Rnaset2a – Ribonuclease T2-A, Mus musculus

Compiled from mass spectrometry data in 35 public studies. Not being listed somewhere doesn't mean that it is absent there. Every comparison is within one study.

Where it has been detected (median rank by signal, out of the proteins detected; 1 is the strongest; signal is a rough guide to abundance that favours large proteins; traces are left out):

  podocytes [no. 1500 of 7400 (1 study)]
  colon epithelium (Mus musculus with Citrobacter rodentium) [no. 1500 of 6300 (1 study)]
  kidney [no. 1400 of 5100 (6 studies, 640 to 3200)]
  bronchoalveolar lavage fluid [no. 980 of 1900 (2 studies, 490 to 1500)]
  GT1-7 cells [no. 1500 of 4200 (1 study)]
  kidney cortex [no. 1000 of 1700 (1 study)]
  monocytic MDSCs [no. 1100 of 1900 (1 study)]
  colon epithelial cells [no. 2300 of 5800 (2 studies, 2000 to 2700)]
  ovary [no. 2600 of 6900 (2 studies, 1700 to 3600)]
  colon [no. 3100 of 8800 (1 study)]
  sublingual gland [no. 2100 of 3900 (1 study)]
  submandibular gland [no. 2200 of 3900 (1 study)]
  KPK cells [no. 2300 of 3700 (1 study)]
  testis [no. 3100 of 6400 (2 studies, 2400 to 3800)]
  NIH-3T3 cells [no. 2700 of 4300 (1 study)]
  KP-1 cells [no. 2500 of 3600 (1 study)]
  fetal liver HSPCs [no. 2600 of 3800 (1 study)]
  gonadal white adipocytes [no. 3900 of 7600 (1 study)]
  bone marrow-derived macrophages [no. 3900 of 7000 (2 studies, 3300 to 4400)]
  Th17 cells [no. 3600 of 6000 (1 study)]
  glomeruli [no. 4700 of 9700 (1 study)]
  embryo head [no. 4400 of 7400 (1 study)]
  brain [no. 5400 of 11000 (1 study)]
  B16-F10 cells [no. 5000 of 7400 (1 study)]

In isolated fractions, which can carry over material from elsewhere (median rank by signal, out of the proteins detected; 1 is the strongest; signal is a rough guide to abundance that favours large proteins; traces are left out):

  MC38 cells, culture medium [no. 210 of 1800 (1 study)]
  brain endothelial cells, culture medium [no. 330 of 2000 (1 study)]
  liver, mitochondria [no. 540 of 2200 (1 study)]

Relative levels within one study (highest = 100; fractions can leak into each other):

  kidney 100, liver 85, brain 38
  fractions of 4T1 cells: motile vesicles 100, blebbisomes 80, 2800 g pellet 17, small extracellular vesicles 12, down to large extracellular vesicles 7

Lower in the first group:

  C. rodentium-attached vs non-attached cells, CRM12 infection at 6 dpi — EpCAM+ colonic epithelial cells sorted from distal colon of C57BL/6 mice — 1.3× (n=3)
  oxaliplatin (50 uM, 48 h) vs vehicle — cultured dorsal root ganglion explants of adult wild-type mice — 1.8× (n=4)
  oxaliplatin (25 uM, 48 h) vs vehicle — cultured dorsal root ganglion explants of adult wild-type mice — quantified only in Vehicle (n=4)
  medium from Atg7 knockout adipocytes vs medium from wild type adipocytes, both on high-fat diet — medium conditioned for 24 h by gonadal white adipose tissue adipocytes from high-fat-diet-fed mice — 3.3× (n=4)
  DEN-induced tumor vs saline-treated liver — mitochondria isolated from liver of adult C3H/HeJ mice — 2.7× (n=8)
  IFN-γ and LPS (24 h) vs untreated — mouse RAW264.7 macrophage cell line — 2.2× (n=3, technical repeats)

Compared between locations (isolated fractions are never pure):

  MoVes vs small EVs — extracellular vesicles from mouse 4T1 breast cancer cells — 9.8× higher (n=3)
  MoVes vs large EVs — extracellular vesicles from mouse 4T1 breast cancer cells — 12× higher (n=3)
  kidney vs brain — Mus musculus — 2.6× higher (n=2)
  liver vs brain — Mus musculus — 2.2× higher (n=2)